Proteome of an Escherichia coli mnmA deletion strain compared with its parent, under anaerobic nitrate growth

A Keio-collection mnmA deletion strain was compared with its parent BW25113, both grown anaerobically in LB with nitrate. MnmA is the tRNA 2-thiouridylase that adds the sulfur of the mnm5s2U34 modification at the wobble position of tRNAs for lysine, glutamate and glutamine. Its sulfur arrives from IscS through TusA and the TusBCD and TusE relay. Without this modification, codon reading and the translation of some mRNAs change.

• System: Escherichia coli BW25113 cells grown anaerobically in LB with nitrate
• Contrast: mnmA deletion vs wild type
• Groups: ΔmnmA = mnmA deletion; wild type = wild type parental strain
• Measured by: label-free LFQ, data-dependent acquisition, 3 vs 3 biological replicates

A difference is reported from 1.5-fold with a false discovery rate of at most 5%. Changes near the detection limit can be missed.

Of 1461 proteins compared, 155 were higher and 179 lower in “ΔmnmA” than in “wild type”.

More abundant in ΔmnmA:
gene name	accession	factor	same direction in
lldD	P33232	22-fold	3/3
feoB	P33650	14-fold	3/3
yncE	P76116	12-fold	3/3
yjiM	P39384	7.1-fold	3/3
gatC	P69831	5.9-fold	3/3
fimC	P31697	4.9-fold	3/3
cspD	P0A968	4.5-fold	3/3
hflD	P25746	3.5-fold	3/3
yedE	P31064	3.4-fold	3/3
cspA	P0A9X9	3.2-fold	3/3
hybA	P0AAJ8	3.1-fold	3/3
ydiH	P64476	2.9-fold	3/3
grxC	P0AC62	2.8-fold	3/3
cysN	P23845	2.8-fold	3/3
tsr	P02942	2.7-fold	3/3
treB	P36672	2.7-fold	3/3
pspE	P23857	2.5-fold	3/3
miaB	P0AEI1	2.5-fold	3/3
ubiU	P45527	2.5-fold	3/3
fliC	P04949	2.5-fold	3/3
fumA	P0AC33	2.5-fold	3/3
dctA	P0A830	2.5-fold	3/3
cysI	P17846	2.5-fold	3/3
obgE	P42641	2.4-fold	3/3
srlB	P05706	2.4-fold	3/3
lrhA	P36771	2.4-fold	3/3
mnmG	P0A6U3	2.4-fold	3/3
cheY	P0AE67	2.4-fold	3/3
gltB	P09831	2.4-fold	3/3
speG	P0A951	2.4-fold	3/3
pspA	P0AFM6	2.4-fold	3/3
ygiS	Q46863	2.4-fold	3/3
aldA	P25553	2.3-fold	3/3
ykgE	P77252	2.3-fold	3/3
nanM	P39371	2.3-fold	3/3
cysM	P16703	2.2-fold	3/3
fdoH	P0AAJ5	2.2-fold	3/3
napA	P33937	2.2-fold	3/3
rsmG	P0A6U5	2.2-fold	3/3
sucB	P0AFG6	2.2-fold	3/3
fliN	P15070	2.2-fold	3/3
tar	P07017	2.2-fold	3/3
yagU	P0AAA1	2.2-fold	3/3
yoaG	P64496	2.1-fold	3/3
yfgJ	P76575	2.1-fold	3/3
hisG	P60757	2.1-fold	3/3
fdnH	P0AAJ3	2.1-fold	3/3
gatD	P0A9S3	2.1-fold	3/3
ibpA	P0C054	2.1-fold	3/3
sucA	P0AFG3	2.1-fold	3/3
sseB	P0AFZ1	2.1-fold	3/3
fliG	P0ABZ1	2.1-fold	3/3
pspB	P0AFM9	2.1-fold	3/3
deaD	P0A9P6	2-fold	3/3
yrdA	P0A9W9	2-fold	3/3
sdaB	P30744	2-fold	3/3
maeB	P76558	2-fold	3/3
gltD	P09832	2-fold	3/3
rnr	P21499	2-fold	3/3
feoA	P0AEL3	1.9-fold	3/3
sucC	P0A836	1.9-fold	3/3
ydcF	P34209	1.9-fold	3/3
ykgF	P77536	1.9-fold	3/3
hybO	P69741	1.9-fold	3/3
nhaB	P0AFA7	1.9-fold	3/3
copA	Q59385	1.9-fold	3/3
yciA	P0A8Z0	1.9-fold	3/3
ychN	P0AB52	1.9-fold	3/3
iadA	P39377	1.9-fold	3/3
tpx	P0A862	1.9-fold	3/3
avtA	P09053	1.9-fold	3/3
cyoA	P0ABJ1	1.9-fold	3/3
yebY	P64506	1.8-fold	3/3
yggS	P67080	1.8-fold	3/3
speE	P09158	1.8-fold	3/3
hisC	P06986	1.8-fold	3/3
nagE	P09323	1.8-fold	3/3
lipA	P60716	1.8-fold	3/3
cfa	P0A9H7	1.8-fold	3/3
yggN	P0ADS9	1.8-fold	3/3
yajC	P0ADZ7	1.8-fold	3/3
yciT	P76034	1.8-fold	3/3
nuoE	P0AFD1	1.8-fold	3/3
narJ	P0AF26	1.8-fold	3/3
rlmN	P36979	1.8-fold	3/3
aroE	P15770	1.8-fold	3/3
nrfA	P0ABK9	1.8-fold	3/3
gstA	P0A9D2	1.8-fold	3/3
ydcY	P64455	1.8-fold	3/3
sdaC	P0AAD6	1.8-fold	3/3
ybjX	P75829	1.8-fold	3/3
ghrA	P75913	1.8-fold	3/3
ydjY	P76220	1.8-fold	3/3
metN	P30750	1.7-fold	3/3
sucD	P0AGE9	1.7-fold	3/3
glnH	P0AEQ3	1.7-fold	3/3
yjdM	P0AFJ1	1.7-fold	3/3
rstA	P52108	1.7-fold	3/3
potD	P0AFK9	1.7-fold	3/3
fdhF	P07658	1.7-fold	3/3
mtfA	P76346	1.7-fold	3/3
msrB	P0A746	1.7-fold	3/3
fusA	P0A6M8	1.7-fold	3/3
nuoB	P0AFC7	1.7-fold	3/3
lysS	P0A8N3	1.7-fold	3/3
msyB	P25738	1.6-fold	3/3
yobA	P0AA57	1.6-fold	3/3
rbfA	P0A7G2	1.6-fold	3/3
gloB	P0AC84	1.6-fold	3/3
dnaN	P0A988	1.6-fold	3/3
dld	P06149	1.6-fold	3/3
grxD	P0AC69	1.6-fold	3/3
fdnG	P24183	1.6-fold	3/3
ldcA	P76008	1.6-fold	3/3
yqjC	P42616	1.6-fold	3/3
nuoG	P33602	1.6-fold	3/3
gltX	P04805	1.6-fold	3/3
tusA	P0A890	1.6-fold	3/3
ycdY	P75915	1.6-fold	3/3
rpoS	P13445	1.6-fold	3/3
dcd	P28248	1.6-fold	3/3
hybD	P37182	1.6-fold	3/3
narP	P31802	1.6-fold	3/3
ptsH	P0AA04	1.6-fold	3/3
thrS	P0A8M3	1.6-fold	3/3
rluB	P37765	1.6-fold	3/3
trhP	P76403	1.6-fold	3/3
flgH	P0A6S0	1.6-fold	3/3
yniA	P77739	1.6-fold	3/3
bamA	P0A940	1.6-fold	3/3
srlE	P56580	1.6-fold	3/3
yecJ	P0AD10	1.6-fold	3/3
pntA	P07001	1.6-fold	3/3
purR	P0ACP7	1.6-fold	3/3
purB	P0AB89	1.6-fold	3/3
ndk	P0A763	1.5-fold	3/3
yccF	P0AB12	1.5-fold	3/3
pntB	P0AB67	1.5-fold	3/3
rdgB	P52061	1.5-fold	3/3
ycbX	P75863	1.5-fold	3/3
ygeY	P65807	1.5-fold	3/3
clpP	P0A6G7	1.5-fold	3/3
dmsD	P69853	1.5-fold	3/3
yecA	P0AD05	1.5-fold	3/3
dapE	P0AED7	1.5-fold	3/3
yggX	P0A8P3	1.5-fold	3/3
acrA	P0AE06	1.5-fold	3/3
yqgE	P0A8W5	1.5-fold	3/3
rsuA	P0AA43	1.5-fold	3/3
rlmA	P36999	1.5-fold	3/3
nuoA	P0AFC3	1.5-fold	3/3
nagA	P0AF18	1.5-fold	3/3
acs	P27550	1.5-fold	3/3
dcuR	P0AD01	1.5-fold	3/3
ykgG	P77433	1.5-fold	3/3

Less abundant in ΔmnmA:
symbol	accession	factor	same direction in
tdcE	P42632	200-fold	3/3
tdcB	P0AGF6	140-fold	3/3
gadC	P63235	100-fold	3/3
gadB	P69910	75-fold	3/3
rpmF	P0A7N4	51-fold	2/2
tdcF	P0AGL2	20-fold	3/3
ycaC	P21367	16-fold	3/3
aidB	P33224	16-fold	3/3
slp	P37194	13-fold	3/3
glsA1	P77454	12-fold	3/3
hdeA	P0AES9	12-fold	3/3
hdeB	P0AET2	12-fold	3/3
dps	P0ABT2	11-fold	3/3
pheA	P0A9J8	8.2-fold	2/2
osmY	P0AFH8	8.1-fold	3/3
ilvB	P08142	8-fold	3/3
adiA	P28629	7.1-fold	3/3
rpsU	P68679	6-fold	3/3
thrA	P00561	5.3-fold	3/3
yahO	P75694	5-fold	3/3
yegP	P76402	5-fold	3/3
yahK	P75691	5-fold	3/3
cadA	P0A9H3	4.9-fold	3/3
osmC	P0C0L2	4.8-fold	3/3
cbpA	P36659	4.6-fold	3/3
ilvN	P0ADF8	4.3-fold	3/3
rpmH	P0A7P5	4.2-fold	3/3
rlmM	P0ADR6	4.1-fold	2/2
hyaB	P0ACD8	3.6-fold	3/3
ycgB	P29013	3.6-fold	3/3
thrB	P00547	3.3-fold	3/3
kbp	P0ADE6	3.2-fold	3/3
sufA	P77667	3.2-fold	3/3
yjdJ	P39274	3.2-fold	3/3
dppA	P23847	3.2-fold	3/3
osmE	P0ADB1	3.1-fold	3/3
pgl	P52697	3.1-fold	3/3
fic	P20605	3.1-fold	3/3
malP	P00490	3-fold	3/3
nanY	P39353	3-fold	3/3
psiF	P0AFM4	2.9-fold	3/3
acnA	P25516	2.9-fold	3/3
frdB	P0AC47	2.9-fold	3/3
qorA	P28304	2.9-fold	3/3
fabI	P0AEK4	2.8-fold	3/3
carB	P00968	2.6-fold	2/2
deoA	P07650	2.6-fold	3/3
yeaG	P0ACY3	2.6-fold	3/3
uspG	P39177	2.6-fold	3/3
ytfE	P69506	2.5-fold	3/3
pgk	P0A799	2.5-fold	3/3
yjbJ	P68206	2.5-fold	3/3
malK	P68187	2.4-fold	3/3
pliG	P76002	2.4-fold	3/3
arcB	P0AEC3	2.4-fold	3/3
yqhD	Q46856	2.4-fold	3/3
gcvT	P27248	2.4-fold	3/3
sufS	P77444	2.4-fold	3/3
metE	P25665	2.3-fold	3/3
ydgH	P76177	2.3-fold	3/3
uxaC	P0A8G3	2.3-fold	3/3
ilvE	P0AB80	2.2-fold	3/3
bhsA	P0AB40	2.2-fold	3/3
malM	P03841	2.2-fold	3/3
dkgA	Q46857	2.2-fold	3/3
elaB	P0AEH5	2.2-fold	3/3
ygaM	P0ADQ7	2.2-fold	3/3
emrA	P27303	2.2-fold	3/3
amn	P0AE12	2.2-fold	3/3
ybaY	P77717	2.2-fold	3/3
moaD	P30748	2.1-fold	3/3
sbcB	P04995	2.1-fold	3/3
yjbR	P0AF50	2.1-fold	3/3
deoC	P0A6L0	2.1-fold	3/3
yaeP	P0A8K5	2.1-fold	3/3
ghrB	P37666	2.1-fold	3/3
yqjD	P64581	2-fold	3/3
sra	P68191	2-fold	3/3
guaA	P04079	2-fold	3/3
yghA	P0AG84	2-fold	3/3
chrR	P0AGE6	2-fold	3/3
fbaA	P0AB71	2-fold	3/3
gpsA	P0A6S7	2-fold	3/3
sufB	P77522	2-fold	3/3
groES	P0A6F9	2-fold	3/3
serA	P0A9T0	2-fold	3/3
glnA	P0A9C5	1.9-fold	3/3
bolA	P0ABE2	1.9-fold	3/3
moaC	P0A738	1.9-fold	3/3
ybdK	P77213	1.9-fold	3/3
adhE	P0A9Q7	1.9-fold	3/3
rpmA	P0A7L8	1.9-fold	3/3
sodA	P00448	1.9-fold	3/3
rpsT	P0A7U7	1.9-fold	3/3
tktB	P33570	1.9-fold	3/3
yedP	P76329	1.9-fold	3/3
yeaD	P39173	1.9-fold	3/3
guaC	P60560	1.8-fold	3/3
smpB	P0A832	1.8-fold	3/3
ivy	P0AD59	1.8-fold	3/3
acnB	P36683	1.8-fold	3/3
thrC	P00934	1.8-fold	3/3
moaE	P30749	1.8-fold	3/3
prlC	P27298	1.8-fold	3/3
yfiF	P0AGJ5	1.8-fold	3/3
yfbU	P0A8W8	1.8-fold	3/3
sufC	P77499	1.8-fold	3/3
yiiS	P32162	1.8-fold	3/3
fsaA	P78055	1.8-fold	3/3
uspD	P0AAB8	1.8-fold	3/3
iscR	P0AGK8	1.8-fold	3/3
ydeN	P77318	1.8-fold	3/3
glpB	P13033	1.8-fold	3/3
pheT	P07395	1.8-fold	3/3
hpf	P0AFX0	1.8-fold	3/3
pyrD	P0A7E1	1.8-fold	3/3
talA	P0A867	1.8-fold	3/3
rpsR	P0A7T7	1.8-fold	3/3
malE	P0AEX9	1.8-fold	3/3
modA	P37329	1.8-fold	3/3
ahr	P27250	1.8-fold	3/3
sufD	P77689	1.7-fold	3/3
grxB	P0AC59	1.7-fold	3/3
otsB	P31678	1.7-fold	3/3
curA	P76113	1.7-fold	3/3
uxaB	P0A6L7	1.7-fold	3/3
proV	P14175	1.7-fold	3/3
elbB	P0ABU5	1.7-fold	3/3
hslU	P0A6H5	1.7-fold	3/3
yeeN	P0A8A2	1.7-fold	3/3
glnE	P30870	1.7-fold	3/3
pykF	P0AD61	1.7-fold	3/3
yhbW	P0ADV5	1.7-fold	3/3
alaC	P77434	1.7-fold	3/3
pyrH	P0A7E9	1.6-fold	3/3
fpr	P28861	1.6-fold	3/3
ydjF	P77721	1.6-fold	3/3
yaaA	P0A8I3	1.6-fold	3/3
gstB	P0ACA7	1.6-fold	3/3
rapA	P60240	1.6-fold	3/3
marR	P27245	1.6-fold	2/2
topB	P14294	1.6-fold	3/3
sbmC	P33012	1.6-fold	3/3
hsdM	P08957	1.6-fold	3/3
pheS	P08312	1.6-fold	3/3
ppk	P0A7B1	1.6-fold	3/3
yhcN	P64614	1.6-fold	3/3
fruK	P0AEW9	1.6-fold	3/3
azoR	P41407	1.6-fold	3/3
corA	P0ABI4	1.6-fold	3/3
treA	P13482	1.6-fold	3/3
ldcC	P52095	1.6-fold	3/3
gldA	P0A9S5	1.6-fold	3/3
rlmE	P0C0R7	1.6-fold	3/3
yjfP	P39298	1.6-fold	3/3
pyrC	P05020	1.6-fold	3/3
mtlD	P09424	1.6-fold	3/3
glgB	P07762	1.5-fold	3/3
tmaR	P0A8M6	1.5-fold	3/3
sufE	P76194	1.5-fold	3/3
frdA	P00363	1.5-fold	3/3
panB	P31057	1.5-fold	3/3
rplV	P61175	1.5-fold	3/3
msrA	P0A744	1.5-fold	3/3
icd	P08200	1.5-fold	3/3
glpA	P0A9C0	1.5-fold	3/3
ldhA	P52643	1.5-fold	3/3
yajL	Q46948	1.5-fold	3/3
metG	P00959	1.5-fold	3/3
ybgI	P0AFP6	1.5-fold	3/3
ilvD	P05791	1.5-fold	3/3
accB	P0ABD8	1.5-fold	3/3
hmp	P24232	1.5-fold	3/3

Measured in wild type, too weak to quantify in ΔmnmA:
gene	protein id	replicates detected
tdcG	P42630	3/3
mnmA	P25745	3/3
rclA	P77212	3/3
mdtE	P37636	3/3
tdcC	P0AAD8	3/3
yhbO	P45470	3/3

The largest decreases fall on the tdc threonine-degradation operon, on acid-resistance proteins (GadB, GadC, HdeA, HdeB, GlsA1, AdiA, CadA) and on stationary-phase proteins such as Dps, OsmY and OsmC. The ferrous iron transporter FeoB and the Fur-regulated protein YncE are higher in the mutant, as is L-lactate dehydrogenase LldD. The ribosomal proteins bL32, bL34 and bS21 are also lower.